Title: Eukaryotic translation initiation factor 4E (Eif4e), Mus musculus (entries 1 to 210 of 420)

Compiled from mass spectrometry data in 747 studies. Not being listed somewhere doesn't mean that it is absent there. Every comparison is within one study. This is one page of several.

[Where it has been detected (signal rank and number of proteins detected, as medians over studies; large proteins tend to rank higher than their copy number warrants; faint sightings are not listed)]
- IMG microglial cells — rank 400 of 7700 (2 studies, 360 to 440)
- cancer-associated fibroblasts — rank 340 of 5500 (1 study)
- Pfa1 cells — rank 320 of 4100 (1 study)
- BV-2 cells — rank 400 of 6000 (5 studies, 270 to 770)
- BMA3.1A7 cells — rank 460 of 5500 (1 study)
- hepatoma cells — rank 590 of 8600 (1 study)
- pluripotent stem cells — rank 550 of 7000 (1 study)
- Paneth cells — rank 460 of 4600 (1 study)
- GT1-7 cells — rank 420 of 3700 (1 study)
- Paneth cells (Mus musculus with Salmonella enterica) — rank 470 of 4600 (1 study)
- small cell lung cancer cells — rank 530 of 5700 (1 study)
- pancreas — rank 590 of 7000 (3 studies, 510 to 1400)
- hematopoietic progenitor cells — rank 590 of 6600 (1 study)
- pancreatic cancer cells — rank 620 of 7100 (1 study)
- pancreatic epithelial cells — rank 550 of 5400 (1 study)
- femur — rank 600 of 6200 (1 study)
- tenocytes — rank 600 of 6200 (1 study)
- bone marrow inflammatory monocytes — rank 620 of 6700 (1 study)
- Th2 cells — rank 650 of 7200 (2 studies, 580 to 720)
- lung adenocarcinoma cells — rank 570 of 5500 (1 study)
- forearm bone — rank 620 of 6400 (1 study)
- spinal cord macrophages — rank 720 of 8400 (1 study)
- LM3 cells — rank 610 of 5800 (1 study)
- activated splenocytes — rank 580 of 5000 (1 study)
- round spermatids — rank 650 of 6100 (2 studies, 490 to 810)
- J774A.1 cells — rank 650 of 5900 (1 study)
- pre-B cells — rank 460 of 3000 (2 studies, 420 to 500)
- CLU177 cells — rank 560 of 4100 (1 study)
- CGR8 cells — rank 680 of 6000 (1 study)
- embryonic cerebral cortex — rank 690 of 6200 (2 studies, 500 to 880)
- pelvis — rank 690 of 6100 (1 study)
- cultured microglia — rank 750 of 7000 (1 study)
- intestine — rank 790 of 7800 (2 studies, 670 to 910)
- iKras PDAC cells — rank 640 of 5100 (1 study)
- neocortex — rank 650 of 5100 (1 study)
- RAW264.7 cells (Mus musculus with Streptococcus suis) — rank 490 of 2800 (1 study)
- mini-oocytes — rank 720 of 6000 (1 study)
- primary neurons — rank 890 of 9200 (1 study)
- bone marrow — rank 740 of 6200 (3 studies, 400 to 1000)
- mast cells — rank 760 of 6600 (1 study)
- Hepa 1-6 cells — rank 740 of 6100 (2 studies, 720 to 770)
- Neuro-2a cells — rank 700 of 5200 (4 studies, 520 to 920)
- CD8+ T cells — rank 780 of 6500 (15 studies, middle half 620 to 1100)
- large intestine — rank 840 of 7300 (1 study)
- retinal progenitor cells — rank 680 of 4700 (1 study)
- morula — rank 560 of 3300 (3 studies, 410 to 760)
- Hoxb8-derived macrophages — rank 710 of 5100 (2 studies, 650 to 760)
- small intestine — rank 770 of 6000 (2 studies, 340 to 1200)
- mIMCD-3 cells — rank 710 of 5100 (2 studies, 290 to 1100)
- E0771 cells — rank 780 of 6000 (1 study)
- paw skin — rank 830 of 6900 (2 studies, 370 to 1300)
- dorsal root ganglion — rank 900 of 7900 (3 studies, 150 to 1100)
- oocytes and preimplantation embryos — rank 520 of 2600 (1 study)
- MutuDC cells — rank 840 of 6400 (1 study)
- gonadal adipose tissue — rank 840 of 6400 (1 study)
- Ba/F3 cells — rank 740 of 4900 (3 studies, 720 to 760)
- intestinal epithelial cells — rank 910 of 7300 (1 study)
- neural stem cells — rank 690 of 4000 (3 studies, 640 to 800)
- cardiac outflow tract — rank 860 of 6200 (1 study)
- blood progenitor cells — rank 990 of 8300 (1 study)
- calvaria — rank 740 of 4600 (1 study)
- CT26 cells — rank 510 of 2100 (1 study)
- C2C12 cells — rank 940 of 7200 (1 study)
- macrophages — rank 820 of 5500 (2 studies, 630 to 1000)
- AML12 cells — rank 720 of 4100 (3 studies, 280 to 1000)
- thymus — rank 990 of 7800 (3 studies, 690 to 2000)
- adipose tissue — rank 910 of 6500 (1 study)
- anterior presomitic mesoderm — rank 980 of 7500 (1 study)
- pancreatic cancer organoids — rank 810 of 5100 (1 study)
- embryonic stem cells — rank 800 of 4900 (26 studies, middle half 690 to 1000)
- testis — rank 860 of 5500 (8 studies, middle half 630 to 1500)
- Hoxb8 progenitor cells — rank 810 of 4800 (1 study)
- embryonic fibroblasts — rank 820 of 4800 (26 studies, middle half 710 to 1200)
- somites — rank 1000 of 7500 (1 study)
- splenic red pulp macrophages — rank 950 of 6400 (1 study)
- spermatocytes — rank 990 of 7000 (1 study)
- pericytes — rank 840 of 5000 (1 study)
- preCFU-E bone marrow progenitors — rank 800 of 4400 (1 study)
- blastocyst — rank 780 of 4200 (5 studies, 460 to 1300)
- T-cell blasts — rank 780 of 4100 (1 study)
- pancreatic islets — rank 930 of 5700 (6 studies, 700 to 1500)
- MPC3 cells — rank 620 of 2500 (1 study)
- neural progenitor cells — rank 600 of 2400 (3 studies, 520 to 700)
- renal proximal tubule cells — rank 570 of 2000 (1 study)
- hippocampal neurons — rank 1100 of 7300 (2 studies, 750 to 1400)
- osteoclasts — rank 740 of 3400 (1 study)
- C2C12 myotubes — rank 770 of 3700 (4 studies, 540 to 1000)
- cytotoxic T cells — rank 1000 of 6600 (5 studies, 730 to 1300)
- natural killer cells — rank 850 of 4600 (2 studies, 650 to 1100)
- preMegE bone marrow progenitors — rank 820 of 4200 (1 study)
- neuroblastoma tumor — rank 1200 of 8200 (2 studies, 1000 to 1300)
- RAW264.7 cells — rank 890 of 4900 (5 studies, 480 to 1200)
- CD4+ T cells — rank 1000 of 6100 (9 studies, middle half 760 to 1100)
- posterior presomitic mesoderm — rank 1100 of 7400 (1 study)
- AML cells — rank 980 of 5600 (1 study)
- immortalized macrophages — rank 770 of 3400 (2 studies, 700 to 840)
- peripheral nerve — rank 710 of 2900 (1 study)
- bEnd.3 cells — rank 970 of 5300 (2 studies, 920 to 1000)
- immortalized bone marrow-derived macrophages — rank 890 of 4400 (5 studies, 520 to 1100)
- kidney medullary cells — rank 870 of 4200 (1 study)
- germinal vesicle oocytes — rank 820 of 3800 (2 studies, 690 to 950)
- spinal cord stem cell cultures — rank 940 of 4900 (1 study)
- NIH-3T3 cells — rank 940 of 4900 (7 studies, 700 to 1700)
- MEF cells — rank 970 of 5100 (1 study)
- leukemia stem cells — rank 1100 of 6100 (2 studies, 560 to 1600)
- stomach — rank 1200 of 7700 (3 studies, 840 to 1300)
- 3T3-L1 adipocytes — rank 750 of 3000 (1 study)
- left atrium — rank 1000 of 5300 (2 studies, 630 to 1400)
- rectus femoris muscle — rank 740 of 2700 (1 study)
- tail tendon — rank 690 of 2300 (1 study)
- peritoneal macrophages — rank 1200 of 6800 (1 study)
- marginal zone B cells — rank 1000 of 4900 (1 study)
- right atrium — rank 1100 of 5500 (2 studies, 650 to 1500)
- spleen — rank 1200 of 6300 (12 studies, middle half 680 to 1900)
- splenic marginal zone B cells — rank 1000 of 4900 (1 study)
- gastruloids — rank 1000 of 5000 (1 study)
- embryo — rank 1100 of 5400 (2 studies, 900 to 1200)
- calvarial osteoblasts — rank 1000 of 4800 (1 study)
- Hoxb8-FL cells — rank 750 of 2600 (1 study)
- cortico-hippocampal neurons — rank 910 of 3800 (1 study)
- thoracic aorta — rank 1300 of 7900 (1 study)
- primary myoblasts — rank 1100 of 5000 (2 studies, 510 to 1600)
- γδT17 cells — rank 1200 of 6100 (1 study)
- hepatocellular carcinoma tumor — rank 500 of 1100 (1 study)
- orthotopic ovarian tumor — rank 460 of 930 (1 study)
- RIL-175 cells — rank 660 of 1900 (1 study)
- muscle stem cells — rank 1200 of 5900 (2 studies, 740 to 1600)
- lens fiber cells — rank 720 of 2300 (1 study)
- gonadal white adipocytes — rank 1300 of 7600 (1 study)
- intestinal organoids — rank 1000 of 4600 (3 studies, 990 to 2000)
- ovary — rank 1300 of 6900 (2 studies, 1200 to 1300)
- reticulocytes — rank 690 of 2000 (1 study)
- gastrocnemius muscle — rank 900 of 3400 (5 studies, 560 to 1100)
- T cells — rank 1100 of 5100 (4 studies, 560 to 2100)
- cortical neurons — rank 1100 of 5200 (8 studies, middle half 1000 to 1800)
- back skin — rank 940 of 3600 (1 study)
- forebrain excitatory neurons — rank 1100 of 4700 (1 study)
- soleus muscle — rank 1100 of 4500 (6 studies, 660 to 1600)
- MII oocytes — rank 1100 of 5200 (3 studies, 830 to 1300)
- hematopoietic stem cells — rank 1100 of 5100 (2 studies, 980 to 1300)
- NCU10K cells — rank 950 of 3600 (1 study)
- muscle-tendon junction — rank 950 of 3400 (1 study)
- Th17 cells — rank 1100 of 4600 (2 studies, 730 to 1500)
- full-grown oocytes — rank 920 of 3200 (2 studies, 900 to 930)
- activated CD4+ T cells — rank 1100 of 4600 (2 studies, 900 to 1300)
- cultured hippocampal neurons — rank 1100 of 4400 (1 study)
- late 2-cell embryo — rank 1200 of 5200 (2 studies, 920 to 1400)
- podocytes — rank 1200 of 5500 (2 studies, 870 to 1600)
- head — rank 1300 of 5800 (1 study)
- 8-cell embryo — rank 810 of 2400 (3 studies, 550 to 820)
- B cells — rank 1300 of 6000 (3 studies, 560 to 3400)
- mammary tumor cells — rank 890 of 2800 (2 studies, 710 to 1100)
- oocytes — rank 900 of 2800 (6 studies, 560 to 1200)
- frontal cortex — rank 1200 of 5400 (2 studies, 1100 to 1400)
- activated B cells — rank 1500 of 7800 (2 studies, 950 to 2000)
- cerebral cortex — rank 1200 of 4800 (14 studies, middle half 1100 to 1600)
- kidney glomerulus — rank 1600 of 8800 (1 study)
- peritoneal exudate cells — rank 1200 of 4700 (1 study)
- kidney tubules — rank 1300 of 6100 (2 studies)
- lung neutrophils — rank 1100 of 4000 (2 studies, 930 to 1200)
- subcutaneous adipose tissue — rank 1400 of 6200 (2 studies, 760 to 2000)
- Y1 cells — rank 1000 of 3400 (1 study)
- blood myeloid cells — rank 1300 of 6000 (1 study)
- late 1-cell embryo — rank 1300 of 5200 (2 studies, 940 to 1600)
- hypothalamus — rank 1400 of 6000 (7 studies, 770 to 2800)
- Pfa1 embryonic fibroblasts — rank 760 of 1900 (1 study)
- bone marrow-derived macrophages (Mus musculus with Mycobacterium avium) — rank 810 of 2100 (1 study)
- microglia — rank 1300 of 5600 (10 studies, middle half 1000 to 1400)
- diaphragm — rank 1400 of 6100 (1 study)
- glomeruli — rank 1800 of 9700 (1 study)
- C2C12 myoblasts — rank 740 of 1700 (1 study)
- cerebellum — rank 1200 of 4500 (10 studies, middle half 1200 to 1400)
- bone marrow-derived macrophages — rank 1200 of 4300 (12 studies, middle half 860 to 1400)
- spleen T cells — rank 1100 of 3300 (1 study)
- lens — rank 1000 of 3100 (2 studies, 790 to 1200)
- activated T cells — rank 880 of 2300 (1 study)
- bone marrow monocytes — rank 1200 of 4100 (1 study)
- fibroblasts — rank 1500 of 6400 (2 studies, 1100 to 1800)
- colon (Mus musculus with Citrobacter rodentium) — rank 1300 of 4700 (1 study)
- lung fibroblasts — rank 1600 of 7100 (1 study)
- left ventricle — rank 1300 of 4900 (4 studies, 630 to 1700)
- quadriceps muscle — rank 1100 of 3100 (3 studies, 790 to 1600)
- 4-cell embryo — rank 860 of 2000 (3 studies, 820 to 980)
- cardiac endothelial cells — rank 880 of 2100 (1 study)
- lung — rank 1400 of 5800 (17 studies, middle half 1100 to 2000)
- lung tumor — rank 1300 of 5000 (2 studies, 1300 to 1400)
- preosteoclasts — rank 1400 of 5600 (1 study)
- NSC-34 cells — rank 1500 of 6300 (1 study)
- olfactory bulb — rank 1300 of 4800 (2 studies, 1200 to 1400)
- inhibitory forebrain neurons — rank 1200 of 3800 (1 study)
- brown adipose tissue — rank 1300 of 4600 (9 studies, middle half 1000 to 1600)
- reprogrammed hepatocytes — rank 1200 of 3800 (1 study)
- jejunum — rank 1400 of 5400 (3 studies, 1400 to 3300)
- cortex — rank 1100 of 3400 (4 studies, 820 to 1900)
- spinal cord — rank 1100 of 3400 (4 studies, 580 to 1400)
- bone marrow pro/pre-B cells — rank 1300 of 4200 (1 study)
- right ventricle — rank 1400 of 4900 (3 studies, 670 to 1700)
- visceral adipose tissue — rank 1600 of 6300 (2 studies, 690 to 2500)
- primary hepatocytes — rank 1400 of 4900 (2 studies, 1200 to 1600)
- cardiomyocytes — rank 1300 of 3900 (2 studies, 910 to 1600)
- epididymal white adipose tissue — rank 1400 of 4800 (5 studies, 1000 to 2000)
- induced regulatory T cells — rank 1200 of 3800 (1 study)
- subcutaneous white adipose tissue — rank 1600 of 6100 (3 studies, 930 to 1800)
- lineage-negative bone marrow cells — rank 1300 of 4000 (1 study)
- skin — rank 1000 of 2700 (3 studies, 1000 to 1300)
- submandibular gland — rank 1300 of 3900 (1 study)
- forepaw — rank 1200 of 3500 (1 study)
- kidney — rank 1500 of 5100 (23 studies, middle half 1100 to 1700)
- N9 microglia — rank 1600 of 6300 (1 study)
- LLC cells — rank 1500 of 5500 (1 study)